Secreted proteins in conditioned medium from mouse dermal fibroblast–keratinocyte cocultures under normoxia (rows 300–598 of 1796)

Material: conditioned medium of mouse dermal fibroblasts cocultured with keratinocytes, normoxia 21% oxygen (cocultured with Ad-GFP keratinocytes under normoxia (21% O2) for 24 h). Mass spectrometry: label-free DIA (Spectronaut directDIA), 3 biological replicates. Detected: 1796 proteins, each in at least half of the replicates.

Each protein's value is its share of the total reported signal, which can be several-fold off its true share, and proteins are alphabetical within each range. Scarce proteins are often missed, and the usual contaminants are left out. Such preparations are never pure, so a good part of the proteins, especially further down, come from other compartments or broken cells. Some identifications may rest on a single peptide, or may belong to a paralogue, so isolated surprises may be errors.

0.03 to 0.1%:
Actin-related protein 2 (Actr2); A disintegrin and metalloproteinase with thrombospondin motifs 2 (Adamts2); A disintegrin and metalloproteinase with thrombospondin motifs 5 (Adamts5); Adipocyte enhancer-binding protein 1 (Aebp1); Adenylate kinase 2, mitochondrial (Ak2); Angiopoietin-related protein 4 (Angptl4); Annexin A3 (Anxa3); AP-2 complex subunit beta (Ap2b1); Actin-related protein 2/3 complex subunit 1B (Arpc1b).
Actin-related protein 2/3 complex subunit 2 (Arpc2); Actin-related protein 2/3 complex subunit 3 (Arpc3); Actin-related protein 2/3 complex subunit 5 (Arpc5); Acid ceramidase (Asah1); Argininosuccinate synthase (Ass1); ATP synthase F(1) complex catalytic subunit beta, mitochondrial (Atp5f1b); Complement C1r-A subcomponent (C1ra); Complement C1s-1 subcomponent (C1s1); Macrophage-capping protein (Capg).
F-actin-capping protein subunit beta (Capzb); T-complex protein 1 subunit beta (Cct2); T-complex protein 1 subunit gamma (Cct3); T-complex protein 1 subunit delta (Cct4); T-complex protein 1 subunit epsilon (Cct5); T-complex protein 1 subunit zeta (Cct6a); T-complex protein 1 subunit theta (Cct8); Endosialin (Cd248); Chloride intracellular channel protein 4 (Clic4).
CCHC-type zinc finger nucleic acid binding protein (Cnbp); Calponin-3 (Cnn3); Collagen alpha-1(XI) chain (Col11a1); Collagen alpha-1(VIII) chain (Col8a1); Cellular retinoic acid-binding protein 1 (Crabp1); Cysteine-rich protein 1 (Crip1); Citrate synthase, mitochondrial (Cs); Cystatin-B (Cstb); Pro-cathepsin H (Ctsh).
Growth-regulated alpha protein (Cxcl1); Dystroglycan 1 (Dag1); ATP-dependent RNA helicase DDX39A (Ddx39a); Desmocollin-2 (Dsc2); Desmoplakin (Dsp); Eukaryotic translation initiation factor 2 subunit 1 (Eif2s1); Eukaryotic translation initiation factor 2 subunit 3, X-linked (Eif2s3x); Endoplasmic reticulum resident protein 29 (Erp29); Fatty acid-binding protein 5 (Fabp5).
Peptidyl-prolyl cis-trans isomerase FKBP9 (Fkbp9); Filamin-C (Flnc); Ferritin light chain 1 (Ftl1); Galactokinase (Galk1); N-acetylglucosamine-6-sulfatase (Gns); Glypican-4 (Gpc4); Glucose-6-phosphate isomerase (Gpi); Gremlin-2 (Grem2); Histone H1.2 (H1-2).
Histone H1.3 (H1-3); Histone H2A type 1-B (H2ac4/H2ac6/H2ac7/…); Histone H3.3C (H3-5/H3c1/H3c2/…); Beta-hexosaminidase subunit beta (Hexb); Hemicentin-1 (Hmcn1); High mobility group protein B1 (Hmgb1); Heterogeneous nuclear ribonucleoprotein A1 (Hnrnpa1); Heterogeneous nuclear ribonucleoprotein A/B (Hnrnpab); Heterogeneous nuclear ribonucleoprotein K (Hnrnpk).
Heat shock 70 kDa protein 4 (Hspa4); Stress-70 protein, mitochondrial (Hspa9); 60 kDa heat shock protein, mitochondrial (Hspd1); Interferon alpha/beta receptor 2 (Ifnar2); Ras GTPase-activating-like protein IQGAP1 (Iqgap1); Junction plakoglobin (Jup); Importin subunit beta-1 (Kpnb1); Laminin subunit alpha-2 (Lama2); Laminin subunit beta-2 (Lamb2).
Lysosome-associated membrane glycoprotein 2 (Lamp2); Neutrophil gelatinase-associated lipocalin (Lcn2); Galectin-7 (Lgals7); Lysozyme C-2 (Lyz2); Mesencephalic astrocyte-derived neurotrophic factor (Manf); Macrophage migration inhibitory factor (Mif); Asparagine--tRNA ligase, cytoplasmic (Nars1); Nck-associated protein 1 (Nckap1); Nucleolin (Ncl).
Mimecan (Ogn); Prolyl 3-hydroxylase 2 (P3h2); Prolyl 4-hydroxylase subunit alpha-1 (P4ha1); Prolyl 4-hydroxylase subunit alpha-2 (P4ha2); Proliferation-associated protein 2G4 (Pa2g4); Polyadenylate-binding protein 1 (Pabpc1); Parkinson disease protein 7 homolog (Park7); Proliferating cell nuclear antigen (Pcna); Protein disulfide-isomerase A4 (Pdia4).
PDZ and LIM domain protein 1 (Pdlim1); 6-phosphogluconate dehydrogenase, decarboxylating (Pgd); Urokinase-type plasminogen activator (Plau); Purine nucleoside phosphorylase (Pnp); Glucosidase 2 subunit beta (Prkcsh); Proteasome subunit alpha type-3 (Psma3); Proteasome subunit alpha type-5 (Psma5); Proteasome subunit beta type-1 (Psmb1); Proteasome subunit beta type-2 (Psmb2).
Proteasome subunit beta type-3 (Psmb3); Proteasome subunit beta type-5 (Psmb5); Prostaglandin reductase 1 (Ptgr1); Testin-2 (Q80UB0); Ras-related protein Rab-1A (Rab1a); Ras-related protein Rab-5A (Rab5a); RNA-binding protein 3 (Rbm3); Reticulocalbin-3 (Rcn3); Transforming protein RhoA (Rhoa).
Large ribosomal subunit protein eL20 (Rpl18a); Small ribosomal subunit protein eS12 (Rps12); Small ribosomal subunit protein uS8 (Rps15a); Ras suppressor protein 1 (Rsu1); Protein transport protein Sec23A (Sec23a); Semaphorin-4B (Sema4b); Serpin B8 (Serpinb8); Protein SET (Set); Secreted frizzled-related protein 1 (Sfrp1).
Small ubiquitin-related modifier 2 (Sumo2); Tubulin-specific chaperone A (Tbca); Tissue factor pathway inhibitor (Tfpi); Transforming growth factor-beta-induced protein ig-h3 (Tgfbi); Transforming growth factor beta receptor type 3 (Tgfbr3); Tubulointerstitial nephritis antigen-like (Tinagl1); Tumor necrosis factor receptor superfamily member 11B (Tnfrsf11b); Tubulin alpha-4A chain (Tuba4a); Tubulin beta-2A chain (Tubb2a).
Thioredoxin reductase 1, cytoplasmic (Txnrd1); Ubiquitin-like modifier-activating enzyme 1 (Uba1); Ubiquitin-conjugating enzyme E2 L3 (Ube2l3); Ubiquitin-conjugating enzyme E2 N (Ube2n); Ubiquitin-conjugating enzyme E2 variant 1 (Ube2v1); Synaptic vesicle membrane protein VAT-1 homolog (Vat1); 14-3-3 protein eta (Ywhah); 14-3-3 protein theta (Ywhaq); Zyxin (Zyx).

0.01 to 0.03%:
Alanine--tRNA ligase, cytoplasmic (Aars1); Acyl-coenzyme A thioesterase 2, mitochondrial (Acot2); Adenosylhomocysteinase (Ahcy); Aminoacyl tRNA synthase complex-interacting multifunctional protein 1 (Aimp1); Aldo-keto reductase family 1 member B1 (Akr1b1); Coatomer subunit delta (Arcn1); Brefeldin A-inhibited guanine nucleotide-exchange protein 2 (Arfgef2); Asporin (Aspn); Bifunctional purine biosynthesis protein ATIC (Atic); ATP synthase F(1) complex subunit alpha, mitochondrial (Atp5f1a); Tyrosine-protein kinase receptor UFO (Axl); Beta-1,4-galactosyltransferase 1 (B4galt1); Brain acid soluble protein 1 (Basp1); eIF5-mimic protein 2 (Bzw1); Cullin-associated NEDD8-dissociated protein 1 (Cand1); Adenylyl cyclase-associated protein 2 (Cap2); Caprin-1 (Caprin1); F-actin-capping protein subunit alpha-1 (Capza1); F-actin-capping protein subunit alpha-2 (Capza2); Cysteine--tRNA ligase, cytoplasmic (Cars1); CCN family member 4 (Ccn4); T-complex protein 1 subunit eta (Cct7).
Cadherin-11 (Cdh11); Protein CDV3 (Cdv3); Cofilin-2 (Cfl2); C-type lectin domain family 11 member A (Clec11a); Cytosolic non-specific dipeptidase (Cndp2); Coatomer subunit alpha (Copa); Coatomer subunit beta' (Copb2); Coronin-1C (Coro1c); Coactosin-like protein (Cotl1); Cytochrome c oxidase subunit 6B1 (Cox6b1); Cysteine-rich protein 2 (Crip2); Chondroitin sulfate proteoglycan 4 (Cspg4); Collagen triple helix repeat-containing protein 1 (Cthrc1); Cathepsin K (Ctsk); Src substrate cortactin (Cttn); C-X-C motif chemokine 2 (Cxcl2); Acyl-CoA-binding protein (Dbi); Beta-defensin 1 (Defb1); Aspartyl aminopeptidase (Dnpep); Dipeptidyl peptidase 3 (Dpp3); Dermatopontin (Dpt); Dihydropyrimidinase-related protein 3 (Dpysl3).
Desmoglein-3 (Dsg3); EMILIN-1 (Emilin1); Mammalian ependymin-related protein 1 (Epdr1); Endoplasmic reticulum resident protein 44 (Erp44); Fatty acid synthase (Fasn); Protocadherin Fat 3 (Fat3); Far upstream element-binding protein 1 (Fubp1); Glycine--tRNA ligase (Gars1); Growth arrest-specific protein 6 (Gas6); Flap endonuclease GEN homolog 1 (Gen1); Glutamate dehydrogenase 1, mitochondrial (Glud1); Ganglioside GM2 activator (Gm2a); Guanine nucleotide-binding protein G(I)/G(S)/G(T) subunit beta-2 (Gnb2); Aspartate aminotransferase, cytoplasmic (Got1); Glutathione peroxidase 7 (Gpx7); Glutathione S-transferase A4 (Gsta4); Glutathione S-transferase P 1 (Gstp1); Histone H1.1 (H1-1); Histone H1.4 (H1-4); Histone H1.5 (H1-5); H-2 class I histocompatibility antigen, K-D alpha chain (H2-K1); Histidine--tRNA ligase, cytoplasmic (Hars1).
Beta-hexosaminidase subunit alpha (Hexa); Adenosine 5'-monophosphoramidase HINT1 (Hint1); Heterogeneous nuclear ribonucleoprotein A3 (Hnrnpa3); Heterogeneous nuclear ribonucleoprotein D0 (Hnrnpd); Heterogeneous nuclear ribonucleoprotein F (Hnrnpf); Hypoxia up-regulated protein 1 (Hyou1); Isocitrate dehydrogenase [NADP] cytoplasmic (Idh1); Immunoglobulin superfamily member 8 (Igsf8); Integrin beta-1 (Itgb1); Plasma kallikrein (Klkb1/F11); Lysosome-associated membrane glycoprotein 1 (Lamp1); Vesicular integral-membrane protein VIP36 (Lman2); Latent-transforming growth factor beta-binding protein 1 (Ltbp1); Lumican (Lum); Lymphocyte antigen 6D (Ly6d); Ly6/PLAUR domain-containing protein 3 (Lypd3); Microtubule-associated protein 4 (Map4); Mannan-binding lectin serine protease 1 (Masp1); Multiple epidermal growth factor-like domains protein 6 (Megf6); Matrix metalloproteinase-19 (Mmp19); C-type mannose receptor 2 (Mrc2); Metallothionein-2 (Mt2).
Myosin light polypeptide 6 (Myl6); Myosin regulatory light polypeptide 9 (Myl9); N-acetyl-D-glucosamine kinase (Nagk); Neuroblastoma suppressor of tumorigenicity 1 (Nbl1); Neuropilin-2 (Nrp2); NSFL1 cofactor p47 (Nsfl1c); Nuclear migration protein nudC (Nudc); Out at first protein homolog (Oaf); Ornithine aminotransferase, mitochondrial (Oat); Olfactomedin-like protein 2B (Olfml2b); Palladin (Palld); Alpha-parvin (Parva); Poly(rC)-binding protein 1 (Pcbp1); Poly(rC)-binding protein 2 (Pcbp2); Programmed cell death 6-interacting protein (Pdcd6ip); PDZ and LIM domain protein 5 (Pdlim5); PDZ and LIM domain protein 7 (Pdlim7); Peptidoglycan recognition protein 3 (Pglyrp3); Procollagen-lysine,2-oxoglutarate 5-dioxygenase 2 (Plod2); Melanocyte protein PMEL (Pmel); Serine/threonine-protein phosphatase 2A 65 kDa regulatory subunit A alpha isoform (Ppp2r1a); Peroxiredoxin-4 (Prdx4).
Major prion protein (Prnp); Serine protease 27 (Prss27); Proactivator polypeptide-like 1 (Psapl1); Phosphoserine aminotransferase (Psat1); Proteasome subunit beta type-7 (Psmb7); 26S proteasome non-ATPase regulatory subunit 8 (Psmd8); Phosphoserine phosphatase (Psph); Prostaglandin E synthase 3 (Ptges3); Parathymosin (Ptms); Ras-related protein Rab-11B (Rab11b); Ran-specific GTPase-activating protein (Ranbp1); Arginine--tRNA ligase, cytoplasmic (Rars1); Histone-binding protein RBBP4 (Rbbp4); Large ribosomal subunit protein uL5 (Rpl11); Large ribosomal subunit protein eL13 (Rpl13); Large ribosomal subunit protein eL18 (Rpl18); Large ribosomal subunit protein eL29 (Rpl29); Large ribosomal subunit protein eL30 (Rpl30); Large ribosomal subunit protein uL30 (Rpl7); Large ribosomal subunit protein eL8 (Rpl7a); Large ribosomal subunit protein P2 (Rplp2); Small ribosomal subunit protein uS17 (Rps11).
Small ribosomal subunit protein uS4 (Rps9); Ribosome-binding protein 1 (Rrbp1); Syndecan-1 (Sdc1); Syndecan-4 (Sdc4); 45 kDa calcium-binding protein (Sdf4); Septin-11 (Septin11); Septin-2 (Septin2); Septin-7 (Septin7); Septin-9 (Septin9); SERPINE1 mRNA-binding protein 1 (Serbp1); 14-3-3 protein sigma (Sfn); SH3 domain-binding glutamic acid-rich-like protein 3 (Sh3bgrl3); Amino acid transporter heavy chain SLC3A2 (Slc3a2); Cyclic GMP-AMP phosphodiesterase SMPDL3A (Smpdl3a); Staphylococcal nuclease domain-containing protein 1 (Snd1); Small nuclear ribonucleoprotein Sm D3 (Snrpd3); Sorcin (Sri); Spermidine synthase (Srm); Hsc70-interacting protein (St13); Stefin-3 (Stfa3); Stress-induced-phosphoprotein 1 (Stip1); Protein SGT1 homolog (Sugt1).
Heterogeneous nuclear ribonucleoprotein Q (Syncrip); T-complex protein 1 subunit alpha (Tcp1); Tripeptidyl-peptidase 1 (Tpp1); Translin (Tsn); Tubulin beta-6 chain (Tubb6); Thioredoxin-like protein 1 (Txnl1); Ubiquitin-conjugating enzyme E2 D2 (Ube2d2); SUMO-conjugating enzyme UBC9 (Ube2i); Ubiquitin carboxyl-terminal hydrolase 14 (Usp14); Tyrosine--tRNA ligase, cytoplasmic (Yars1).